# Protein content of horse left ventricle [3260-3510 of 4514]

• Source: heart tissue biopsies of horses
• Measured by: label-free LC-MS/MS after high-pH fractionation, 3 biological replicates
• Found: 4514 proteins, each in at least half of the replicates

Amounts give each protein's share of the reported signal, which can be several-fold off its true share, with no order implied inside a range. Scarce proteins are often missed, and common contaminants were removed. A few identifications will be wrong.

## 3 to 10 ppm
gene_name	name
ABCA9	ATP-binding cassette, sub-family A (ABC1), member 9
ACAD11	acyl-CoA dehydrogenase family, member 11
ADAM10	ADAM metallopeptidase domain 10
ADPGK	ADP-dependent glucokinase
AGM	Angiomodulin
AKT1S1	AKT1 substrate 1 (proline-rich)
ALDH1L2	aldehyde dehydrogenase 1 family, member L2
ALG13	ALG13, UDP-N-acetylglucosaminyltransferase subunit
ANKFY1	ankyrin repeat and FYVE domain containing 1
ANKLE2	ankyrin repeat and LEM domain containing 2
ANKRD16	ankyrin repeat domain 16
ANP32E	Acidic leucine-rich nuclear phosphoprotein 32 family member E-like protein
AP4E1	adaptor-related protein complex 4, epsilon 1 subunit
ARFIP1	ADP-ribosylation factor interacting protein 1
ARGLU1	Uncharacterized protein
ARHGEF10L	Rho guanine nucleotide exchange factor (GEF) 10-like
ARHGEF11	Rho guanine nucleotide exchange factor (GEF) 11
ARHGEF6	Rac/Cdc42 guanine nucleotide exchange factor (GEF) 6
ARL1	ADP-ribosylation factor-like protein 1-like protein
ARMCX3	Uncharacterized protein
ARSA	arylsulfatase A
AS3MT	arsenite methyltransferase
ASAP2	ArfGAP with SH3 domain, ankyrin repeat and PH domain 2
ASB2	ankyrin repeat and SOCS box containing 2
ASPN	asporin
ATG9A	autophagy related 9A
ATXN10	ataxin 10
B3GLCT	beta 1,3-galactosyltransferase-like
BCL2L1	BCL2-like 1
BIN1	bridging integrator 1
BIN3	bridging integrator 3
BSDC1	BSD domain containing 1
C1orf21	chromosome 1 open reading frame 21
C1QB	complement component 1, q subcomponent, B chain
C1QC	complement component 1, q subcomponent, C chain
CAMKK2	calcium/calmodulin-dependent protein kinase kinase 2, beta
CBL	Cbl proto-oncogene, E3 ubiquitin protein ligase
CD5L	CD5 molecule-like
CDNF	cerebral dopamine neurotrophic factor
CERS4	ceramide synthase 4
CHCHD4	coiled-coil-helix-coiled-coil-helix domain containing 4
CHL1	cell adhesion molecule L1-like
CHMP4A	charged multivesicular body protein 4A
CLCC1	chloride channel CLIC-like 1
CLIC2	chloride intracellular channel 2
CNOT1	CCR4-NOT transcription complex, subunit 1
CNRIP1	cannabinoid receptor interacting protein 1
CNTN1	contactin 1
COA5	cytochrome c oxidase assembly factor 5
COL4A2	collagen, type IV, alpha 2
COQ4	coenzyme Q4
CPSF7	cleavage and polyadenylation specific factor 7, 59kDa
CRELD1	cysteine-rich with EGF-like domains 1
CSK	c-src tyrosine kinase
CSNK1E	casein kinase 1, epsilon
CSTF2	cleavage stimulation factor, 3 pre-RNA, subunit 2, 64kDa
CTPS1	CTP synthase 1
CTSV	Uncharacterized protein
CYP51A1	cytochrome P450, family 51, subfamily A, polypeptide 1
DAD1	defender against cell death 1
DBN1	drebrin 1
DCP1A	decapping mRNA 1A
DCPS	decapping enzyme, scavenger
DDX46	DEAD (Asp-Glu-Ala-Asp) box polypeptide 46
DENND4C	DENN/MADD domain containing 4C
DMPK	dystrophia myotonica-protein kinase
DOCK6	dedicator of cytokinesis 6
DOK7	docking protein 7
DPM1	dolichyl-phosphate mannosyltransferase polypeptide 1, catalytic subunit
DPP8	dipeptidyl-peptidase 8
EFHD2	EF-hand domain family, member D2
EIF2B5	eukaryotic translation initiation factor 2B, subunit 5 epsilon, 82kDa
EIF3F	eukaryotic translation initiation factor 3, subunit F
ELMO1	engulfment and cell motility 1
ELP1	inhibitor of kappa light polypeptide gene enhancer in B-cells, kinase complex-associated protein
EML4	echinoderm microtubule associated protein like 4
ENG	endoglin
ENSECAG00000009271	Uncharacterized protein
ENSECAG00000011687	Uncharacterized protein
ENSECAG00000013689	Uncharacterized protein
ENSECAG00000014838	Uncharacterized protein
ENSECAG00000016257	Uncharacterized protein
ENSECAG00000018619	Uncharacterized protein
ENSECAG00000023195	Uncharacterized protein
ENSECAG00000023559	Uncharacterized protein
ENSECAG00000024157	Uncharacterized protein
EWSR1	EWS RNA-binding protein 1
F10	coagulation factor X
FAM160A2	family with sequence similarity 160, member A2
FAM173A	family with sequence similarity 173, member A
FBXL8	Uncharacterized protein
FBXO6	F-box protein 6
FOXRED1	FAD-dependent oxidoreductase domain containing 1
FRMD5	FERM domain containing 5
FRY	furry homolog (Drosophila)
FTO	fat mass and obesity associated
FYTTD1	forty-two-three domain containing 1
GAB1	Uncharacterized protein
GALE	UDP-galactose-4-epimerase
GCC2	GRIP and coiled-coil domain containing 2
GCOM1	GRINL1A complex locus 1
GHDC	GH3 domain containing
GLRX2	glutaredoxin 2
GLYR1	glyoxylate reductase 1 homolog (Arabidopsis)
GMPR2	guanosine monophosphate reductase 2
GNA13	guanine nucleotide binding protein (G protein), alpha 13
GNB4	guanine nucleotide binding protein (G protein), beta polypeptide 4
GNG2	guanine nucleotide binding protein (G protein), gamma 2
GNPAT	glyceronephosphate O-acyltransferase
GOLPH3	golgi phosphoprotein 3 (coat-protein)
GPAT4	1-acylglycerol-3-phosphate O-acyltransferase 6
GPC1	glypican 1
GTPBP8	GTP-binding protein 8 (putative)
H2AFV	H2A histone family, member V
HDAC2	histone deacetylase 2
HECTD3	HECT domain containing E3 ubiquitin protein ligase 3
HSPA14	heat shock 70kDa protein 14
HTATSF1	HIV-1 Tat specific factor 1
IGSF3	immunoglobulin superfamily, member 3
IMPAD1	inositol monophosphatase domain containing 1
IPO9	importin 9
ITM2B	integral membrane protein 2B
KCMF1	potassium channel modulatory factor 1
KCTD12	potassium channel tetramerization domain containing 12
KIAA1217	
KIF1BP	
LARP4	La ribonucleoprotein domain family, member 4
LARP7	La ribonucleoprotein domain family, member 7
LMF1	lipase maturation factor 1
LRBA	LPS-responsive vesicle trafficking, beach and anchor containing
LSM12	LSM12 homolog (S. cerevisiae)
MARK1	MAP/microtubule affinity-regulating kinase 1
MBLAC1	metallo-beta-lactamase domain containing 1
MCC	mutated in colorectal cancers
MCRIP1	family with sequence similarity 195, member B
MGAM	maltase-glucoamylase (alpha-glucosidase)
MICAL3	Uncharacterized protein
MIF4GD	MIF4G domain containing
MKRN2	makorin ring finger protein 2
MOB2	MOB kinase activator 2
MOCS3	Adenylyltransferase and sulfurtransferase MOCS3
MPDZ	multiple PDZ domain protein
MRC2	mannose receptor, C type 2
MRPL34	mitochondrial ribosomal protein L34
MRPS12	mitochondrial ribosomal protein S12
MTPAP	mitochondrial poly(A) polymerase
MVB12B	multivesicular body subunit 12B
MYCT1	myc target 1
MYOF	Uncharacterized protein
NASP	nuclear autoantigenic sperm protein (histone-binding)
NCALD	neurocalcin delta
NCK2	NCK adaptor protein 2
NCSTN	nicastrin
NOSTRIN	nitric oxide synthase trafficking
NR3C1	Equus caballus nuclear receptor subfamily 3, group C, member 1 (glucocorticoid receptor) (NR3C1), mRNA.
NSUN4	NOP2/Sun domain family, member 4
NUB1	negative regulator of ubiquitin-like proteins 1
NUFIP2	nuclear fragile X mental retardation protein interacting protein 2
OMA1	OMA1 zinc metallopeptidase
OSBPL11	oxysterol binding protein-like 11
PARK2	parkin RBR E3 ubiquitin protein ligase
PAXX	chromosome 9 open reading frame 142
PDLIM2	PDZ and LIM domain 2 (mystique)
PDS5B	PDS5, regulator of cohesion maintenance, homolog B (S. cerevisiae)
PEF1	penta-EF-hand domain containing 1
PEX5	peroxisomal biogenesis factor 5
PHACTR2	phosphatase and actin regulator 2
PHLDB2	pleckstrin homology-like domain, family B, member 2
PHYKPL	5-phosphohydroxy-L-lysine phospho-lyase
PIGS	phosphatidylinositol glycan anchor biosynthesis, class S
PLEKHF2	pleckstrin homology domain containing, family F (with FYVE domain) member 2
POFUT2	protein O-fucosyltransferase 2
POLR1C	polymerase (RNA) I polypeptide C, 30kDa
POLR2E	polymerase (RNA) II (DNA directed) polypeptide E, 25kDa
PPIC	peptidylprolyl isomerase C (cyclophilin C)
PPM1K	protein phosphatase, Mg2+/Mn2+ dependent, 1K
PROC	Vitamin K-dependent protein C
PRPF31	pre-mRNA processing factor 31
PRPH	peripherin
PRX	periaxin
PTBP3	polypyrimidine tract binding protein 3
PTMA	prothymosin, alpha
PTPRM	protein tyrosine phosphatase, receptor type, M
PUS1	pseudouridylate synthase 1
PXDN	peroxidasin homolog (Drosophila)
PYM1	within bgcn homolog (Drosophila)
PYURF	PIGY upstream reading frame
RAB8B	RAB8B, member RAS oncogene family
RABGGTB	Rab geranylgeranyltransferase, beta subunit
RAC3	ras-related C3 botulinum toxin substrate 3 (rho family, small GTP binding protein Rac3)
RALGAPB	Ral GTPase activating protein, beta subunit (non-catalytic)
RAP1GDS1	RAP1, GTP-GDP dissociation stimulator 1
RBBP9	retinoblastoma binding protein 9
RBM12	Equus caballus RNA binding motif protein 12 (RBM12), mRNA.
RBP4	Equus caballus retinol binding protein 4, plasma (RBP4), mRNA.
RBPMS2	Uncharacterized protein
RNASE4	Ribonuclease A B1
RPS6KB1	ribosomal protein S6 kinase, 70kDa, polypeptide 1
RTN2	reticulon 2
SBK2	SH3 domain binding kinase family, member 2
SCAMP2	secretory carrier membrane protein 2
SCYL2	SCY1-like 2 (S. cerevisiae)
SDSL	serine dehydratase-like
SEC61B	Sec61 beta subunit
SEC63	SEC63 homolog (S. cerevisiae)
SELENOP	Equus caballus selenoprotein P, plasma, 1 (SEPP1), mRNA.
SF3B5	splicing factor 3b, subunit 5, 10kDa
SH3D19	SH3 domain containing 19
SLC25A25	solute carrier family 25 (mitochondrial carrier
SLC27A4	solute carrier family 27 (fatty acid transporter), member 4
SLC44A1	solute carrier family 44 (choline transporter), member 1
SNAP29	synaptosomal-associated protein, 29kDa
SNAPIN	SNAP-associated protein
SNRPB2	Equus caballus small nuclear ribonucleoprotein polypeptide B (SNRPB2), mRNA.
SNRPC	small nuclear ribonucleoprotein polypeptide C
SNW1	SNW domain containing 1
SPRYD7	SPRY domain containing 7
SRSF11	serine/arginine-rich splicing factor 11
STAM	signal transducing adaptor molecule (SH3 domain and ITAM motif) 1
STARD10	StAR-related lipid transfer (START) domain containing 10
STK24	serine/threonine kinase 24
STK3	serine/threonine kinase 3
STRN4	striatin, calmodulin binding protein 4
STX5	syntaxin 5
SUN1	Sad1 and UNC84 domain containing 1
SYPL1	synaptophysin-like 1
TAOK1	TAO kinase 1
TATDN3	TatD DNase domain containing 3
TBC1D17	TBC1 domain family, member 17
TBC1D9B	TBC1 domain family, member 9B (with GRAM domain)
TGFB1I1	transforming growth factor beta 1 induced transcript 1
TGOLN2	trans-golgi network protein 2
TIMM10B	Uncharacterized protein
TIMM17B	translocase of inner mitochondrial membrane 17 homolog B (yeast)
TMEM120A	transmembrane protein 120A
TP53I11	tumor protein p53 inducible protein 11
TRIP12	thyroid hormone receptor interactor 12
TSC1	tuberous sclerosis 1
TUBGCP2	tubulin, gamma complex associated protein 2
TXNDC15	thioredoxin domain containing 15
UBA7	ubiquitin-like modifier activating enzyme 7
UBE2B	ubiquitin-conjugating enzyme E2B
UBE2R2	ubiquitin-conjugating enzyme E2R 2
USP8	ubiquitin specific peptidase 8
VAT1L	vesicle amine transport 1-like
VPS16	vacuolar protein sorting 16 homolog (S. cerevisiae)
VPS37B	vacuolar protein sorting 37 homolog B (S. cerevisiae)
WDR92	Uncharacterized protein
YIF1B	Yip1 interacting factor homolog B (S. cerevisiae)
ZC2HC1A	zinc finger, C2HC-type containing 1A
ZNF207	zinc finger protein 207